SM 18:1;O2/25:0

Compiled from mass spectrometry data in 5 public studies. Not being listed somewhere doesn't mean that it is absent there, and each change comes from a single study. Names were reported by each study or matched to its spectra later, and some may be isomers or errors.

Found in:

- blood plasma (Homo sapiens)	2 studies
- adrenal gland (Mus musculus)	1 study
- lung (Mus musculus)	1 study
- lung (Mus musculus with Mycobacterium tuberculosis)	1 study

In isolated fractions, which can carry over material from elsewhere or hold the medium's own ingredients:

- frontal cortex, extracellular vesicles (Homo sapiens)	1 study